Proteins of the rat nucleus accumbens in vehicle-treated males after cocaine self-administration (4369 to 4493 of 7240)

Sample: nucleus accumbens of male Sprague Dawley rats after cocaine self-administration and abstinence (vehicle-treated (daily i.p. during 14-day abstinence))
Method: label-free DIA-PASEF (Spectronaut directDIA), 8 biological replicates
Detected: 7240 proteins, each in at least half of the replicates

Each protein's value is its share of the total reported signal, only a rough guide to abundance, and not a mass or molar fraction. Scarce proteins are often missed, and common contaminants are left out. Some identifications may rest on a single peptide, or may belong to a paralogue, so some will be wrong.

4369. Cacna1a | 35 ppm
4370. C7h12orf75 | 35 ppm
4371. Sorcs3 | 35 ppm
4372. Prkag2 | 35 ppm
4373. Camk2n1 | 35 ppm
4374. Tmem178a | 35 ppm
4375. Mia2 | 35 ppm
4376. Tab1 | 35 ppm
4377. Clvs2 | 35 ppm
4378. Tmem167a | 35 ppm
4379. Tspan6 | 35 ppm
4380. Gjc2 | 35 ppm
4381. Ppp2r2c | 35 ppm
4382. Sec23b | 35 ppm
4383. Eif5a2 | 35 ppm
4384. Mpdu1 | 35 ppm
4385. Ctdp1 | 35 ppm
4386. Hmgcl | 35 ppm
4387. Otud7a | 35 ppm
4388. Mdga1 | 35 ppm
4389. Bola1 | 35 ppm
4390. Acadsb | 35 ppm
4391. Cd2ap | 35 ppm
4392. Cert1 | 35 ppm
4393. Rgs12 | 35 ppm
4394. Dus3l | 35 ppm
4395. Scn1a | 35 ppm
4396. Clic1 | 35 ppm
4397. Sde2 | 35 ppm
4398. Csnk1a1 | 35 ppm
4399. Zfp326 | 35 ppm
4400. Bmerb1 | 35 ppm
4401. Lars2 | 35 ppm
4402. Tmcc1 | 35 ppm
4403. Nol3 | 35 ppm
4404. Ipo11 | 35 ppm
4405. Ptrh2 | 35 ppm
4406. Doc2b | 35 ppm
4407. Gpx3 | 35 ppm
4408. Kcnj4 | 35 ppm
4409. Rbm4b | 35 ppm
4410. Jak1 | 35 ppm
4411. Mest | 35 ppm
4412. Mon2 | 35 ppm
4413. Rbfox1 | 35 ppm
4414. Aftph | 35 ppm
4415. Fam241b | 35 ppm
4416. ENSRNOG00000067512 | 35 ppm
4417. Igtp | 35 ppm
4418. Ip6k1 | 35 ppm
4419. Stat2 | 35 ppm
4420. Prps2 | 35 ppm
4421. Dnajc16 | 35 ppm
4422. Bicd2 | 35 ppm
4423. Mib1 | 35 ppm
4424. Serpine2 | 35 ppm
4425. Scpep1 | 35 ppm
4426. Nme7 | 35 ppm
4427. Lamtor5 | 35 ppm
4428. Rab29 | 35 ppm
4429. Coil | 35 ppm
4430. Fcho2 | 35 ppm
4431. Dip2c | 35 ppm
4432. Cfap418 | 35 ppm
4433. Hmgb2 | 35 ppm
4434. Usp31 | 35 ppm
4435. Scamp4 | 35 ppm
4436. Tmem41a | 35 ppm
4437. Sorcs2 | 35 ppm
4438. Rbms1 | 35 ppm, found in 7 of 8
4439. Cep192 | 35 ppm
4440. Cpne9 | 35 ppm
4441. Jakmip2 | 35 ppm
4442. Rictor | 35 ppm
4443. Grk3 | 35 ppm
4444. Rtn4rl2 | 35 ppm
4445. Syt6 | 35 ppm
4446. Aldh3b3 | 35 ppm
4447. Ralyl | 34 ppm
4448. Mlf2 | 34 ppm
4449. Abcc1 | 34 ppm
4450. Cntn3 | 34 ppm
4451. Ilkap | 34 ppm
4452. Rab26 | 34 ppm
4453. Psd2 | 34 ppm
4454. Cdc40 | 34 ppm
4455. Smu1 | 34 ppm
4456. Ncstn | 34 ppm
4457. Nfx1 | 34 ppm
4458. Serpina3k | 34 ppm
4459. Gabra3 | 34 ppm
4460. Akr1e2 | 34 ppm
4461. Ncbp1 | 34 ppm
4462. Gale | 34 ppm
4463. Fbxo6 | 34 ppm
4464. Amacr | 34 ppm
4465. Adar | 34 ppm
4466. Cryz | 34 ppm
4467. Hgf | 34 ppm, found in 7 of 8
4468. Hikeshi | 34 ppm
4469. Ces1c | 34 ppm
4470. Crppa | 34 ppm
4471. Strip1 | 34 ppm
4472. Bltp3b | 34 ppm
4473. Scyl2 | 34 ppm
4474. Utrn | 34 ppm
4475. Zdhhc5 | 34 ppm
4476. Prkn | 34 ppm
4477. Apoh | 34 ppm
4478. Zfp428 | 34 ppm
4479. Pak5 | 34 ppm
4480. Fbxo7 | 34 ppm
4481. Snrpf | 34 ppm
4482. Sms | 34 ppm
4483. Fyttd1 | 34 ppm
4484. Glyr1 | 34 ppm
4485. Gabrd | 34 ppm
4486. Naa10 | 34 ppm
4487. Lrrfip1 | 34 ppm
4488. Nudt16l1 | 34 ppm
4489. Cyb5r2 | 34 ppm
4490. Zzef1 | 34 ppm
4491. Tbk1 | 34 ppm
4492. Clptm1 | 34 ppm
4493. Rwdd4 | 34 ppm